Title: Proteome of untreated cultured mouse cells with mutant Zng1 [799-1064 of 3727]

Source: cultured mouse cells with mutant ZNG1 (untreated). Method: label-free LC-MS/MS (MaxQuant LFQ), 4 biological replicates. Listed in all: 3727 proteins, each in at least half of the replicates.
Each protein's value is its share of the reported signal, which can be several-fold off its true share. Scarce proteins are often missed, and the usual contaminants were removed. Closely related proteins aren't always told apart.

799. Sugt1 – Protein SGT1 homolog: 220 ppm
800. Dnmt1 – DNA (cytosine-5)-methyltransferase 1: 220 ppm
801. Ppm1g – Protein phosphatase 1G: 220 ppm
802. Anxa7 – Annexin A7: 220 ppm
803. Vapb – Vesicle-associated membrane protein-associated protein B: 220 ppm
804. Lypla2 – Acyl-protein thioesterase 2: 220 ppm
805. Surf4 – Surfeit locus protein 4: 220 ppm
806. Tpr – Nucleoprotein TPR: 220 ppm
807. Nup205 – Nucleoporin 205: 220 ppm
808. Tpm4 – Tropomyosin alpha-4 chain: 220 ppm
809. Lamp1 – Lysosome-associated membrane glycoprotein 1: 220 ppm
810. Cox6c – Cytochrome c oxidase subunit 6C: 220 ppm
811. Fbl – rRNA 2'-O-methyltransferase fibrillarin: 220 ppm
812. Idh1 – Isocitrate dehydrogenase [NADP] cytoplasmic: 220 ppm
813. Rcc1 – Regulator of chromosome condensation: 220 ppm
814. Serpinh1 – Serpin H1: 220 ppm
815. Get3 – ATPase GET3: 220 ppm
816. Tmco1 – Calcium load-activated calcium channel: 220 ppm
817. Ubqln1 – Ubiquilin-1: 220 ppm
818. 2200002D01Rik – RIKEN cDNA 2200002D01 gene: 220 ppm
819. Pcmt1 – Protein-L-isoaspartate(D-aspartate) O-methyltransferase: 220 ppm
820. Psmd8 – 26S proteasome non-ATPase regulatory subunit 8: 210 ppm
821. Eif5b – Eukaryotic translation initiation factor 5B: 210 ppm
822. H6pd – GDH/6PGL endoplasmic bifunctional protein: 210 ppm
823. Pnn – Pinin: 210 ppm
824. Dynlrb1 – Dynein light chain roadblock-type 1: 210 ppm, seen in 3 of 4
825. Cbr1 – Carbonyl reductase [NADPH] 1: 210 ppm
826. Eif1ax – Eukaryotic translation initiation factor 1A, X-chromosomal: 210 ppm
827. Sec22b – Vesicle-trafficking protein SEC22b: 210 ppm
828. Gcat – 2-amino-3-ketobutyrate coenzyme A ligase, mitochondrial: 210 ppm
829. Scin – Scinderin: 210 ppm
830. Csrp1 – Cysteine and glycine-rich protein 1: 210 ppm
831. Sh3bgrl3 – SH3 domain-binding glutamic acid-rich-like protein 3: 210 ppm
832. Arl8b – ADP-ribosylation factor-like protein 8B: 210 ppm
833. Aspa – Aspartoacylase: 210 ppm
834. Ssr4 – Translocon-associated protein subunit delta: 210 ppm
835. Cops2 – COP9 signalosome complex subunit 2: 210 ppm
836. Adrm1 – Proteasomal ubiquitin receptor ADRM1: 210 ppm
837. Cpsf6 – Cleavage and polyadenylation specificity factor subunit 6: 210 ppm
838. Pycr3 – Pyrroline-5-carboxylate reductase 3: 210 ppm
839. Actl6a – Actin-like protein 6A: 210 ppm
840. Atp6v1g1 – V-type proton ATPase subunit G 1: 210 ppm
841. Ctsl – Procathepsin L: 210 ppm
842. Cdc5l – Cell division cycle 5-like protein: 210 ppm
843. RTRAF – RNA transcription, translation and transport factor protein: 210 ppm
844. Skp1 – S-phase kinase-associated protein 1: 210 ppm
845. Chd4 – Chromodomain-helicase-DNA-binding protein 4: 210 ppm
846. Psap – Prosaposin: 210 ppm
847. Arl3 – ADP-ribosylation factor-like protein 3: 210 ppm
848. Thop1 – Thimet oligopeptidase: 210 ppm
849. Ap1b1 – AP-1 complex subunit beta-1: 210 ppm
850. Ddx6 – Probable ATP-dependent RNA helicase DDX6: 210 ppm
851. Bzw1 – eIF5-mimic protein 2: 210 ppm
852. Tmed5 – Transmembrane emp24 domain-containing protein 5: 210 ppm
853. Pafah1b1 – Platelet-activating factor acetylhydrolase IB subunit beta: 210 ppm
854. Copb2 – Coatomer subunit beta': 210 ppm
855. Snrpn/Snrpb – Small nuclear ribonucleoprotein-associated protein N: 210 ppm
856. Sec31a – Protein transport protein Sec31A: 200 ppm
857. Tbca – Tubulin-specific chaperone A: 200 ppm
858. Ufm1 – Ubiquitin-fold modifier 1: 200 ppm
859. Flii – Protein flightless-1 homolog: 200 ppm
860. Mki67 – Proliferation marker protein Ki-67: 200 ppm
861. Get4 – Golgi to ER traffic protein 4 homolog: 200 ppm
862. Dnm2 – Dynamin-2: 200 ppm
863. Hmgb3 – High mobility group protein B3: 200 ppm
864. Eif4g2 – Eukaryotic translation initiation factor 4 gamma 2: 200 ppm
865. Lsm4 – U6 snRNA-associated Sm-like protein LSm4: 200 ppm
866. Nipsnap1 – Protein NipSnap homolog 1: 200 ppm
867. Immt – MICOS complex subunit Mic60: 200 ppm
868. Pbk – Lymphokine-activated killer T-cell-originated protein kinase: 200 ppm
869. Cnpy2 – Protein canopy homolog 2: 200 ppm
870. Cfl2 – Cofilin-2: 200 ppm
871. Prkcsh – Glucosidase 2 subunit beta: 200 ppm
872. Scd2/Scd3 – Stearoyl-CoA desaturase 2: 200 ppm
873. Luc7l3 – Luc7-like protein 3: 200 ppm
874. Tomm34 – Mitochondrial import receptor subunit TOM34: 200 ppm
875. Bzw2 – eIF5-mimic protein 1: 200 ppm
876. Mob1a – MOB kinase activator 1A: 200 ppm
877. Ddx39a – ATP-dependent RNA helicase DDX39A: 200 ppm
878. Rrm2 – Ribonucleoside-diphosphate reductase subunit M2: 200 ppm
879. Rdh11 – Retinol dehydrogenase 11: 200 ppm
880. Aifm1 – Apoptosis-inducing factor 1, mitochondrial: 200 ppm
881. Slc3a2 – Amino acid transporter heavy chain SLC3A2: 200 ppm
882. H1-1 – Histone H1.1: 200 ppm
883. Psmf1 – Proteasome inhibitor PI31 subunit: 200 ppm
884. Dek – Protein DEK: 200 ppm
885. Ddx3y – ATP-dependent RNA helicase DDX3Y: 200 ppm
886. Acadvl – Very long-chain specific acyl-CoA dehydrogenase, mitochondrial: 200 ppm
887. Myh10 – Myosin-10: 200 ppm
888. Ndufv1 – NADH dehydrogenase [ubiquinone] flavoprotein 1, mitochondrial: 200 ppm
889. Crnkl1 – Crooked neck-like protein 1: 200 ppm
890. Pak2 – Serine/threonine-protein kinase PAK 2: 200 ppm
891. Snx2 – Sorting nexin-2: 190 ppm
892. Dkc1 – H/ACA ribonucleoprotein complex subunit DKC1: 190 ppm
893. Snrpa1 – U2 small nuclear ribonucleoprotein A': 190 ppm
894. Slc25a10 – Mitochondrial dicarboxylate carrier: 190 ppm
895. Ogt – UDP-N-acetylglucosamine--peptide N-acetylglucosaminyltransferase 110 kDa subunit: 190 ppm
896. Bpnt1 – 3'(2'),5'-bisphosphate nucleotidase 1: 190 ppm
897. Clic4 – Chloride intracellular channel protein 4: 190 ppm
898. Arg2 – Arginase-2, mitochondrial: 190 ppm
899. Tecr – Very-long-chain enoyl-CoA reductase: 190 ppm
900. Gfpt1 – Glutamine--fructose-6-phosphate aminotransferase [isomerizing] 1: 190 ppm
901. Top1 – DNA topoisomerase 1: 190 ppm
902. Ube2m – NEDD8-conjugating enzyme Ubc12: 190 ppm
903. Rsl1d1 – Ribosomal L1 domain-containing protein 1: 190 ppm
904. Ndufa9 – NADH dehydrogenase [ubiquinone] 1 alpha subcomplex subunit 9, mitochondrial: 190 ppm
905. Gsta3 – Glutathione S-transferase A3: 190 ppm
906. Supt16h – FACT complex subunit SPT16: 190 ppm
907. Usp4 – Ubiquitin carboxyl-terminal hydrolase 4: 190 ppm
908. Ide – Insulin-degrading enzyme: 190 ppm
909. Hadhb – Trifunctional enzyme subunit beta, mitochondrial: 190 ppm
910. Wdr77 – Methylosome protein WDR77: 190 ppm
911. Glud1 – Glutamate dehydrogenase 1, mitochondrial: 190 ppm
912. Nop56 – Nucleolar protein 56: 190 ppm
913. Ogfr – Opioid growth factor receptor: 190 ppm
914. Adh7 – All-trans-retinol dehydrogenase [NAD(+)] ADH7: 190 ppm
915. Ddx42 – ATP-dependent RNA helicase DDX42: 190 ppm
916. Lsm8 – U6 snRNA-associated Sm-like protein LSm8: 190 ppm
917. Scp2 – Sterol carrier protein 2: 190 ppm
918. Nop58 – Nucleolar protein 58: 190 ppm
919. Farsb – Phenylalanine--tRNA ligase beta subunit: 190 ppm
920. Pabpc4 – Polyadenylate-binding protein: 190 ppm
921. Acads – Short-chain specific acyl-CoA dehydrogenase, mitochondrial: 190 ppm
922. Metap1 – Methionine aminopeptidase 1: 190 ppm
923. Impdh1 – Inosine-5'-monophosphate dehydrogenase 1: 190 ppm
924. Pabpn1 – Polyadenylate-binding protein 2: 190 ppm
925. Fkbp3 – Peptidyl-prolyl cis-trans isomerase FKBP3: 190 ppm
926. Sf3b3 – Splicing factor 3B subunit 3: 190 ppm
927. Ubap2l – Ubiquitin-associated protein 2-like: 190 ppm
928. Sec61b – Protein transport protein Sec61 subunit beta: 190 ppm
929. Lss – Lanosterol synthase: 190 ppm
930. Samhd1 – Deoxynucleoside triphosphate triphosphohydrolase SAMHD1: 190 ppm
931. Rpa3 – Replication protein A 14 kDa subunit: 190 ppm
932. Uqcrfs1 – Cytochrome b-c1 complex subunit Rieske, mitochondrial: 190 ppm
933. Ttll12 – Tubulin--tyrosine ligase-like protein 12: 190 ppm
934. Kpna3 – Importin subunit alpha-4: 190 ppm
935. Atp5f1e – ATP synthase F(1) complex subunit epsilon, mitochondrial: 190 ppm
936. Tsn – Translin: 180 ppm
937. Sfr1 – Swi5-dependent recombination DNA repair protein 1 homolog: 180 ppm
938. Copg1 – Coatomer subunit gamma-1: 180 ppm
939. Rfc4 – Replication factor C subunit 4: 180 ppm
940. Ugp2 – UTP--glucose-1-phosphate uridylyltransferase: 180 ppm
941. Itpa – Inosine triphosphate pyrophosphatase: 180 ppm
942. Tyms – Thymidylate synthase: 180 ppm
943. Ccdc47 – PAT complex subunit CCDC47: 180 ppm
944. Hnrnpll – Heterogeneous nuclear ribonucleoprotein L-like: 180 ppm
945. Nt5c – 5'(3')-deoxyribonucleotidase, cytosolic type: 180 ppm
946. Ube2k – Ubiquitin-conjugating enzyme E2 K: 180 ppm
947. Smc1a – Structural maintenance of chromosomes protein 1A: 180 ppm
948. Timm50 – Mitochondrial import inner membrane translocase subunit TIM50: 180 ppm
949. Ccdc12 – Coiled-coil domain-containing protein 12: 180 ppm
950. Sarnp – SAP domain-containing ribonucleoprotein: 180 ppm
951. Timm17a – Mitochondrial import inner membrane translocase subunit Tim17-A: 180 ppm, seen in 3 of 4
952. Bub3 – Mitotic checkpoint protein BUB3: 180 ppm
953. Srrt – Serrate RNA effector molecule homolog: 180 ppm
954. Nup155 – Nuclear pore complex protein Nup155: 180 ppm
955. Pitpna – Phosphatidylinositol transfer protein alpha isoform: 180 ppm
956. Ddt – D-dopachrome decarboxylase: 180 ppm
957. Hnrnph2 – Heterogeneous nuclear ribonucleoprotein H2: 180 ppm
958. Arpc1b – Actin-related protein 2/3 complex subunit 1B: 180 ppm
959. Hdac1 – Histone deacetylase 1: 180 ppm
960. Erp29 – Endoplasmic reticulum resident protein 29: 180 ppm
961. Rpa2 – Replication protein A 32 kDa subunit: 180 ppm
962. Ndufs1 – NADH-ubiquinone oxidoreductase 75 kDa subunit, mitochondrial: 180 ppm
963. Gpd1 – Glycerol-3-phosphate dehydrogenase [NAD(+)], cytoplasmic: 180 ppm
964. Rae1 – mRNA export factor: 180 ppm
965. Rab10 – Ras-related protein Rab-10: 180 ppm
966. Hadh – Hydroxyacyl-coenzyme A dehydrogenase, mitochondrial: 180 ppm
967. Aldh2 – Aldehyde dehydrogenase, mitochondrial: 180 ppm
968. Pes1 – Pescadillo homolog: 180 ppm
969. Tmem14c – Transmembrane protein 14C: 180 ppm
970. Lig1 – DNA ligase 1: 180 ppm
971. Aldh3a2 – Aldehyde dehydrogenase family 3 member A2: 180 ppm
972. Cars1 – Cysteine--tRNA ligase, cytoplasmic: 180 ppm
973. Ipo9 – Importin-9: 180 ppm
974. Prps2 – Ribose-phosphate pyrophosphokinase 2: 180 ppm
975. Nup133 – Nuclear pore complex protein Nup133: 180 ppm
976. Smtn – Smoothelin: 180 ppm
977. Eif2a – Eukaryotic translation initiation factor 2A: 180 ppm
978. Tbrg4 – FAST kinase domain-containing protein 4: 180 ppm
979. Chordc1 – Cysteine and histidine-rich domain-containing protein 1: 180 ppm
980. Elac2 – Zinc phosphodiesterase ELAC protein 2: 180 ppm
981. Tmed9 – Transmembrane emp24 domain-containing protein 9: 180 ppm
982. Ppp4r3a – Serine/threonine-protein phosphatase 4 regulatory subunit 3A: 180 ppm
983. Carhsp1 – Calcium-regulated heat stable protein 1: 180 ppm
984. Bsg – Basigin: 180 ppm
985. Acaa2 – 3-ketoacyl-CoA thiolase, mitochondrial: 170 ppm
986. Zmpste24 – CAAX prenyl protease 1 homolog: 170 ppm
987. Usp9x – Ubiquitin carboxyl-terminal hydrolase 9X: 170 ppm
988. Lta4h – Leukotriene A-4 hydrolase: 170 ppm
989. Eif2b2 – Translation initiation factor eIF2B subunit beta: 170 ppm
990. Ctsz – Cathepsin Z: 170 ppm
991. Bccip – BRCA2 and CDKN1A-interacting protein: 170 ppm
992. Gnl3 – Guanine nucleotide-binding protein-like 3: 170 ppm
993. Jpt2 – Jupiter microtubule associated homolog 2: 170 ppm
994. Prkci – Protein kinase C iota type: 170 ppm
995. Fads2 – Acyl-CoA 6-desaturase: 170 ppm
996. Got1 – Aspartate aminotransferase, cytoplasmic: 170 ppm
997. Letm1 – Mitochondrial proton/calcium exchanger protein: 170 ppm
998. Gar1 – H/ACA ribonucleoprotein complex subunit 1: 170 ppm
999. Rdx – Radixin: 170 ppm
1000. Nudt21 – Cleavage and polyadenylation specificity factor subunit 5: 170 ppm
1001. Seh1l – Nucleoporin SEH1: 170 ppm
1002. Csde1 – Cold shock domain-containing protein E1: 170 ppm
1003. Bclaf1 – Bcl-2-associated transcription factor 1: 170 ppm
1004. Lman1 – Protein ERGIC-53: 170 ppm
1005. Rbm47 – RNA-binding protein 47: 170 ppm
1006. Skic8 – Superkiller complex protein 8: 170 ppm
1007. Stmn1 – Stathmin: 170 ppm
1008. Fubp1 – Far upstream element-binding protein 1: 170 ppm
1009. Dnajc7 – DnaJ homolog subfamily C member 7: 170 ppm
1010. Prpsap1 – Phosphoribosyl pyrophosphate synthase-associated protein 1: 170 ppm
1011. Tpp2 – Tripeptidyl-peptidase 2: 170 ppm
1012. Ddah1 – N(G),N(G)-dimethylarginine dimethylaminohydrolase 1: 170 ppm
1013. Sar1b – Small COPII coat GTPase SAR1B: 170 ppm
1014. Nudcd3 – NudC domain-containing protein 3: 170 ppm
1015. Snu13 – NHP2-like protein 1: 170 ppm
1016. Crk – Adapter molecule crk: 170 ppm
1017. Hacd3 – Very-long-chain (3R)-3-hydroxyacyl-CoA dehydratase 3: 170 ppm
1018. Hspa14 – Heat shock 70 kDa protein 14: 170 ppm
1019. Atp6v1e1 – V-type proton ATPase subunit E 1: 170 ppm
1020. Cald1 – Caldesmon 1: 170 ppm
1021. Nop2 – 28S rRNA (cytosine-C(5))-methyltransferase: 170 ppm
1022. Pgm1 – Phosphoglucomutase-1: 170 ppm
1023. Dlst – Dihydrolipoyllysine-residue succinyltransferase component of 2-oxoglutarate dehydrogenase complex, mitochondrial: 170 ppm
1024. Cbx1 – Chromobox protein homolog 1: 170 ppm
1025. Lypla1 – Acyl-protein thioesterase 1: 170 ppm
1026. Thrap3 – Thyroid hormone receptor-associated protein 3: 170 ppm
1027. Lgmn – Legumain: 170 ppm
1028. Arpc5 – Actin-related protein 2/3 complex subunit 5: 170 ppm
1029. Dynlt1 – Dynein light chain Tctex-type 1: 170 ppm
1030. Nup62 – Nuclear pore glycoprotein p62: 170 ppm
1031. Ctsa – Lysosomal protective protein: 170 ppm
1032. Pigs – GPI-anchor transamidase component PIGS: 170 ppm
1033. Hk1 – Hexokinase-1: 160 ppm
1034. Hmox1 – Heme oxygenase 1: 160 ppm
1035. Sdhb – Succinate dehydrogenase [ubiquinone] iron-sulfur subunit, mitochondrial: 160 ppm
1036. Edc4 – Enhancer of mRNA-decapping protein 4: 160 ppm
1037. Ddx17 – Probable ATP-dependent RNA helicase DDX17: 160 ppm
1038. Dync1i2 – Cytoplasmic dynein 1 intermediate chain 2: 160 ppm
1039. Larp4 – La-related protein 4: 160 ppm
1040. Erp44 – Endoplasmic reticulum resident protein 44: 160 ppm
1041. Hnrnpul2 – Heterogeneous nuclear ribonucleoprotein U-like protein 2: 160 ppm
1042. Hmox2 – Heme oxygenase 2: 160 ppm
1043. Dync1li1 – Cytoplasmic dynein 1 light intermediate chain 1: 160 ppm
1044. Ube2c – Ubiquitin-conjugating enzyme E2 C: 160 ppm
1045. Sf3a3 – Splicing factor 3A subunit 3: 160 ppm
1046. Cux1 – Homeobox protein cut-like 1: 160 ppm
1047. Tcea1 – Transcription elongation factor A protein 1: 160 ppm
1048. Znf207 – BUB3-interacting and GLEBS motif-containing protein ZNF207: 160 ppm
1049. Vmp1 – Vacuole membrane protein 1: 160 ppm, seen in 3 of 4
1050. Krt18 – Keratin, type I cytoskeletal 18: 160 ppm
1051. Metap2 – Methionine aminopeptidase 2: 160 ppm
1052. Pygb – Glycogen phosphorylase, brain form: 160 ppm
1053. Naa10 – N-alpha-acetyltransferase 10: 160 ppm
1054. Usp39 – Ubiquitin carboxyl-terminal hydrolase 39: 160 ppm
1055. Spp1 – Osteopontin: 160 ppm
1056. Spr – Sepiapterin reductase: 160 ppm
1057. Mtpn – Myotrophin: 160 ppm
1058. Pitpnb – Phosphatidylinositol transfer protein beta isoform: 160 ppm
1059. Atad3a – ATPase family AAA domain-containing protein 3A: 160 ppm
1060. Oxct1 – Succinyl-CoA:3-ketoacid coenzyme A transferase 1, mitochondrial: 160 ppm
1061. Acaca – Acetyl-CoA carboxylase 1: 160 ppm
1062. Nans – N-acetylneuraminate-9-phosphate synthase: 160 ppm
1063. Dnajb11 – DnaJ homolog subfamily B member 11: 160 ppm
1064. Srp68 – Signal recognition particle subunit SRP68: 160 ppm